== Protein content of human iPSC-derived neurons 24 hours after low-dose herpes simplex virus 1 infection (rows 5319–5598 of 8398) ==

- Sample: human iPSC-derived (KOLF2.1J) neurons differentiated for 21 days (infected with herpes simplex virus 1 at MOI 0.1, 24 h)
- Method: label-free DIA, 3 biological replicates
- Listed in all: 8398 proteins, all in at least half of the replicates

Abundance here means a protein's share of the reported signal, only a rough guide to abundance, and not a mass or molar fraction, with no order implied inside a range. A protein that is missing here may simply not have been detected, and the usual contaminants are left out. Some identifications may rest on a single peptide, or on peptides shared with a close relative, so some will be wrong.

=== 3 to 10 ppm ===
- Mitochondrial potassium channel ATP-binding subunit (ABCB8)
- ATP-binding cassette sub-family C member 5 (ABCC5)
- ATP-binding cassette sub-family G member 1 (ABCG1)
- Acyl-CoA-binding domain-containing protein 5 (ACBD5)
- Actin maturation protease (ACTMAP)
- Activin receptor type-1 (ACVR1)
- Activin receptor type-1B (ACVR1B)
- A-kinase anchor protein 13 (AKAP13)
- Anoctamin-6 (ANO6)
- AP-4 complex subunit beta-1 (AP4B1)
- AP-4 complex subunit mu-1 (AP4M1)
- Aprataxin (APTX)
- Rho GTPase-activating protein 36 (ARHGAP36)
- Rho guanine nucleotide exchange factor 16 (ARHGEF16)
- Rho guanine nucleotide exchange factor 40 (ARHGEF40)
- Armadillo repeat-containing protein 5 (ARMC5)
- Arylsulfatase K (ARSK)
- Ankyrin repeat and SOCS box protein 3 (ASB3)
- ATP synthase peripheral stalk subunit F6, mitochondrial (ATP5PF)
- BPTF-associated chromatin complex component 1 (BACC1)
- Bridge-like lipid transfer protein family member 1 (BLTP1)
- BLOC-1-related complex subunit 5 (BORCS5)
- Breast cancer metastasis-suppressor 1-like protein (BRMS1L)
- Peregrin (BRPF1)
- BUD13 homolog (BUD13)
- Uncharacterized protein C11orf98 (C11orf98)
- Protein C10 (C12orf57)
- Guanine nucleotide exchange factor C9orf72 (C9orf72)
- Zinc finger protein castor homolog 1 (CASZ1)
- Coiled-coil domain-containing protein 25 (CCDC25)
- Coiled-coil domain-containing protein 86 (CCDC86)
- Coiled-coil domain-containing protein 9 (CCDC9)
- Borealin (CDCA8)
- Cyclin-dependent kinase 4 (CDK4)
- Chromatin remodeling regulator CECR2 (CECR2)
- Centromere protein V-like protein 1 (CENPVL1/CENPVL3/CENPVL2)
- Cilia- and flagella-associated protein 298 (CFAP298)
- Chromogranin-A (CHGA)
- Chondrolectin (CHODL)
- Neuronal acetylcholine receptor subunit alpha-3 (CHRNA3)
- Clusterin (CLU)
- Citramalyl-CoA lyase, mitochondrial (CLYBL)
- UMP-CMP kinase 2, mitochondrial (CMPK2)
- Contactin-4 (CNTN4)
- Contactin-associated protein-like 3B (CNTNAP3B/CNTNAP3/CNTNAP4)
- COMM domain-containing protein 9 (COMMD9)
- Coenzyme Q-binding protein COQ10 homolog A, mitochondrial (COQ10A)
- Carboxypeptidase B2 (CPB2)
- Rootletin (CROCC)
- Cytoplasmic tRNA 2-thiolation protein 2 (CTU2)
- Uncharacterized protein CXorf38 (CXorf38)
- Cytochrome P450 20A1 (CYP20A1)
- Death domain-associated protein 6 (DAXX)
- DCN1-like protein 3 (DCUN1D3)
- Epithelial discoidin domain-containing receptor 1 (DDR1)
- Peroxisomal 2,4-dienoyl-CoA reductase [(3E)-enoyl-CoA-producing] (DECR2)
- DENN domain-containing protein 2A (DENND2A)
- DNA fragmentation factor subunit alpha (DFFA)
- DNA fragmentation factor subunit beta (DFFB)
- Probable ATP-dependent RNA helicase DHX37 (DHX37)
- ATP-dependent RNA helicase DHX8 (DHX8)
- Dickkopf-related protein 3 (DKK3)
- Dystrophin (DMD)
- DnaJ homolog subfamily C member 3 (DNAJC3)
- Deoxynucleotidyltransferase terminal-interacting protein 2 (DNTTIP2)
- Protein C-mannosyl-transferase DPY19L3 (DPY19L3)
- tRNA-dihydrouridine(47) synthase [NAD(P)(+)]-like (DUS3L)
- RNA/RNP complex-1-interacting phosphatase (DUSP11)
- Transcription factor COE2 (EBF2)
- Ephrin-B1 (EFNB1)
- Probable RNA-binding protein EIF1AD (EIF1AD)
- Ectonucleoside triphosphate diphosphohydrolase 6 (ENTPD6)
- Enhancer of polycomb homolog 1 (EPC1)
- Ethanolamine kinase 1 (ETNK1)
- Exostosin-2 (EXT2)
- Fanconi anemia core complex-associated protein 100 (FAAP100)
- Protein FAM171A1 (FAM171A1)
- Failed axon connections homolog (FAXC)
- Flt3-interacting zinc finger protein 1 (FIZ1)
- Peptidyl-prolyl cis-trans isomerase FKBP1B (FKBP1B)
- Folliculin (FLCN)
- Fucose-1-phosphate guanylyltransferase (FPGT)
- GA-binding protein alpha chain (GABPA)
- Galactose-3-O-sulfotransferase 3 (GAL3ST3)
- GRB2-associated and regulator of MAPK protein 1 (GAREM1)
- GTPase-activating Rap/Ran-GAP domain-like protein 3 (GARNL3)
- GATA zinc finger domain-containing protein 1 (GATAD1)
- Growth/differentiation factor 11 (GDF11)
- Glycerophosphodiester phosphodiesterase domain-containing protein 5 (GDPD5)
- GH3 domain-containing protein (GHDC)
- Golgi-associated plant pathogenesis-related protein 1 (GLIPR2)
- Guanine nucleotide-binding protein-like 3-like protein (GNL3L)
- Golgin subfamily A member 4 (GOLGA4)
- Golgi SNAP receptor complex member 1 (GOSR1)
- Glutamate receptor ionotropic, kainate 3 (GRIK3)
- General transcription factor IIH subunit 2 (GTF2H2/GTF2H2C)
- GTP-binding protein 10 (GTPBP10)
- Putative GTP-binding protein 6 (GTPBP6)
- Non-histone chromosomal protein HMG-14 (HMGN1)
- High mobility group nucleosome-binding domain-containing protein 5 (HMGN5)
- Heparan sulfate glucosamine 3-O-sulfotransferase 3A1 (HS3ST3A1/HS3ST3B1/HS3ST6)
- Intraflagellar transport protein 122 homolog (IFT122)
- Inhibitor of nuclear factor kappa-B kinase-interacting protein (IKBIP)
- Inverted formin-2 (INF2)
- Inhibitor of growth protein 1 (ING1)
- Phosphatidylinositol 3,4,5-trisphosphate 5-phosphatase 2 (INPPL1)
- Insulin receptor (INSR)
- Inositol hexakisphosphate kinase 1 (IP6K1)
- Inositol 1,4,5-trisphosphate receptor-interacting protein (ITPRIP)
- Janus kinase and microtubule-interacting protein 1 (JAKMIP1)
- Junctophilin-4 (JPH4)
- Jupiter microtubule associated homolog 1 (JPT1)
- Histone acetyltransferase KAT7 (KAT7)
- Kelch repeat and BTB domain-containing protein 7 (KBTBD7)
- Calcium-activated potassium channel subunit alpha-1 (KCNMA1)
- BTB/POZ domain-containing protein KCTD8 (KCTD8)
- Lysine-specific demethylase 2B (KDM2B)
- Sickle tail protein homolog (KIAA1217)
- Mast/stem cell growth factor receptor Kit (KIT)
- Kelch domain-containing protein 2 (KLHDC2)
- Kelch domain-containing protein 4 (KLHDC4)
- Kelch domain-containing protein 8A (KLHDC8A)
- Endoribonuclease LACTB2 (LACTB2)
- Ligand-dependent corepressor (LCOR)
- RNA polymerase-associated protein LEO1 (LEO1)
- LIM/homeobox protein Lhx5 (LHX5/LHX1)
- DISP complex protein LRCH3 (LRCH3)
- Leucine-rich repeat and fibronectin type-III domain-containing protein 5 (LRFN5)
- Low-density lipoprotein receptor-related protein 11 (LRP11)
- Leucine-rich repeat transmembrane neuronal protein 4 (LRRTM4)
- Cell growth-regulating nucleolar protein (LYAR)
- LYR motif-containing protein 2 (LYRM2)
- Transcription factor MafK (MAFK/MAFG)
- Beta-mannosidase (MANBA)
- C-Jun-amino-terminal kinase-interacting protein 1 (MAPK8IP1)
- MAP kinase-activated protein kinase 2 (MAPKAPK2)
- MBT domain-containing protein 1 (MBTD1)
- Microfibrillar-associated protein 1 (MFAP1)
- MICOS complex subunit MIC13 (MICOS13)
- Protein MIX23 (MIX23)
- Mortality factor 4-like protein 2 (MORF4L2)
- MAGUK p55 subfamily member 7 (MPP7)
- Methylthioribose-1-phosphate isomerase (MRI1)
- Large ribosomal subunit protein bL12m (MRPL12)
- Myocardin-related transcription factor B (MRTFB/MRTFA/MYOCD)
- Myb/SANT-like DNA-binding domain-containing protein 2 (MSANTD2)
- Mitochondrial peptide methionine sulfoxide reductase (MSRA)
- Mitochondrial ribosome-associated GTPase 1 (MTG1)
- Bifunctional methylenetetrahydrofolate dehydrogenase/cyclohydrolase 2, mitochondrial (MTHFD2L)
- Major vault protein (MVP)
- Myelin transcription factor 1 (MYT1)
- SOSS complex subunit B1 (NABP2)
- Nuclear receptor coactivator 2 (NCOA2)
- NADPH-dependent diflavin oxidoreductase 1 (NDOR1)
- NFATC2-interacting protein (NFATC2IP)
- Nuclear factor NF-kappa-B p105 subunit (NFKB1)
- Homeobox protein Nkx-6.1 (NKX6-1)
- Nicotinamide/nicotinic acid mononucleotide adenylyltransferase 1 (NMNAT1)
- Glycylpeptide N-tetradecanoyltransferase 2 (NMT2)
- Nocturnin (NOCT)
- Probable aminopeptidase NPEPL1 (NPEPL1)
- Neuronal pentraxin-1 (NPTX1)
- Non-structural maintenance of chromosomes element 3 homolog (NSMCE3)
- NudC domain-containing protein 2 (NUDCD2)
- Nuclear valosin-containing protein-like (NVL)
- Neuronal tyrosine-phosphorylated phosphoinositide-3-kinase adapter 1 (NYAP1)
- 3-oxoacyl-[acyl-carrier-protein] synthase, mitochondrial (OXSM)
- Transmembrane prolyl 4-hydroxylase (P4HTM)
- p21-activated protein kinase-interacting protein 1 (PAK1IP1)
- Partitioning defective 3 homolog (PARD3)
- Probable proline--tRNA ligase, mitochondrial (PARS2)
- Alpha-parvin (PARVA/PARVB)
- Pre-mRNA cleavage complex 2 protein Pcf11 (PCF11)
- Protein-L-isoaspartate O-methyltransferase domain-containing protein 1 (PCMTD1)
- Plasmanylethanolamine desaturase 1 (PEDS1)
- Peroxisomal biogenesis factor 3 (PEX3)
- 6-phosphofructo-2-kinase/fructose-2,6-bisphosphatase 2 (PFKFB2)
- Pyroglutamyl-peptidase 1 (PGPEP1)
- GPI ethanolamine phosphate transferase 3, catalytic subunit (PIGO)
- PIH1 domain-containing protein 1 (PIH1D1)
- Phosphatidylinositol 4,5-bisphosphate 3-kinase catalytic subunit beta isoform (PIK3CB)
- Serine/threonine-protein kinase N2 (PKN2)
- Pleckstrin homology domain-containing family A member 3 (PLEKHA3)
- Phospholipid scramblase 3 (PLSCR3)
- DNA polymerase delta subunit 2 (POLD2)
- DNA polymerase delta subunit 3 (POLD3)
- DNA-directed RNA polymerase I subunit RPA49 (POLR1E)
- Protein O-linked-mannose beta-1,2-N-acetylglucosaminyltransferase 1 (POMGNT1)
- Protein O-mannosyl-transferase 2 (POMT2)
- POU domain, class 2, transcription factor 1 (POU2F1)
- Periphilin-1 (PPHLN1)
- Protein phosphatase 1 regulatory subunit 17 (PPP1R17)
- Serine/threonine-protein phosphatase 4 regulatory subunit 2 (PPP4R2)
- Proline-rich protein PRCC (PRCC)
- Prickle-like protein 2 (PRICKLE2)
- Protein arginine N-methyltransferase 3 (PRMT3)
- PH and SEC7 domain-containing protein 1 (PSD)
- Proteasome assembly chaperone 4 (PSMG4)
- Prostacyclin synthase (PTGIS)
- Receptor-type tyrosine-protein phosphatase U (PTPRU)
- PWWP domain-containing protein 2A (PWWP2A)
- KH domain-containing RNA-binding protein QKI (QKI)
- Ras-related protein Rab-27B (RAB27B)
- Helicase ARIP4 (RAD54L2)
- Recombining binding protein suppressor of hairless-like protein (RBPJL/RBPJ)
- Calcipressin-3 (RCAN3)
- RCC1-like G exchanging factor-like protein (RCC1L)
- Transcription factor p65 (RELA)
- Arginine-glutamic acid dipeptide repeats protein (RERE)
- Regulator of G-protein signaling 10 (RGS10)
- Guanine nucleotide exchange factor subunit RIC1 (RIC1)
- Rapamycin-insensitive companion of mTOR (RICTOR)
- Neurovirulence factor ICP34.5 (RL1) from Human herpesvirus 1
- E3 ubiquitin-protein ligase RNF31 (RNF31)
- Replication termination factor 2 (RTF2)
- Sterile alpha motif domain-containing protein 1 (SAMD1)
- SANT and BTB domain regulator of class switch recombination (SANBR)
- Sodium channel protein type 2 subunit alpha (SCN2A)
- Protein-associating with the carboxyl-terminal domain of ezrin (SCYL3)
- Serpin B8 (SERPINB8)
- Splicing factor 3B subunit 4 (SF3B4)
- SAGA-associated factor 29 (SGF29)
- Serine/threonine-protein kinase SIK3 (SIK3)
- Sialin (SLC17A5)
- Excitatory amino acid transporter 1 (SLC1A3/SLC1A6)
- Sodium-dependent phosphate transporter 2 (SLC20A2/SLC20A1)
- Mitochondrial thiamine pyrophosphate carrier (SLC25A19)
- Mitochondrial S-adenosylmethionine carrier protein (SLC25A26)
- Solute carrier family 25 member 44 (SLC25A44)
- Proton-coupled zinc antiporter SLC30A5 (SLC30A5)
- Solute carrier family 35 member E1 (SLC35E1)
- Sodium- and chloride-dependent glycine transporter 1 (SLC6A9)
- Smad nuclear-interacting protein 1 (SNIP1)
- Sperm-associated antigen 7 (SPAG7)
- Spermatogenesis-associated serine-rich protein 2 (SPATS2)
- Spatacsin (SPG11)
- Sterol regulatory element-binding protein 2 (SREBF2)
- STARD3 N-terminal-like protein (STARD3NL)
- StAR-related lipid transfer protein 7, mitochondrial (STARD7)
- Signal transducer and activator of transcription 2 (STAT2)
- Serine/threonine-protein kinase 38-like (STK38L)
- Stathmin-3 (STMN3)
- STE20-related kinase adapter protein alpha (STRADA)
- Syntaxin-binding protein 5-like (STXBP5L)
- TBC1 domain family member 14 (TBC1D14)
- TBC1 domain family member 25 (TBC1D25)
- TBC1 domain family member 9 (TBC1D9)
- Dimethyladenosine transferase 2, mitochondrial (TFB2M)
- Rho guanine nucleotide exchange factor TIAM1 (TIAM1)
- TLE family member 5 (TLE5)
- Transmembrane 9 superfamily member 1 (TM9SF1)
- Transmembrane protein 169 (TMEM169)
- Transmembrane protein 222 (TMEM222)
- Transmembrane protein 263 (TMEM263)
- Tropomodulin-3 (TMOD3)
- Target of EGR1 protein 1 (TOE1)
- Cdc42-interacting protein 4 (TRIP10)
- Pachytene checkpoint protein 2 homolog (TRIP13)
- Mitochondrial tRNA-specific 2-thiouridylase 1 (TRMU)
- Testis-specific Y-encoded-like protein 4 (TSPYL4)
- Testis-specific Y-encoded-like protein 5 (TSPYL5)
- Titin (TTN/ZC3H13)
- Thioredoxin, mitochondrial (TXN2)
- Thioredoxin domain-containing protein 16 (TXNDC16)
- Ubiquitin-associated domain-containing protein 2 (UBAC2)
- UBX domain-containing protein 2B (UBXN2B)
- Protein UL56 (UL56) from Human herpesvirus 1
- UL16-binding protein 3 (ULBP3)
- Uracil phosphoribosyltransferase homolog (UPRT)
- Nucleolar pre-ribosomal-associated protein 1 (URB1)
- Unconventional prefoldin RPB5 interactor 1 (URI1)
- Ubiquitin carboxyl-terminal hydrolase 33 (USP33)
- Protein UXT (UXT)
- Tubulinyl-Tyr carboxypeptidase 1 (VASH1)
- WD repeat and HMG-box DNA-binding protein 1 (WDHD1)
- AN1-type zinc finger protein 2B (ZFAND2B)
- Zinc finger protein 346 (ZNF346)
- Zinc finger protein 462 (ZNF462)
- Zinc finger protein 787 (ZNF787)
- DNA annealing helicase and endonuclease ZRANB3 (ZRANB3)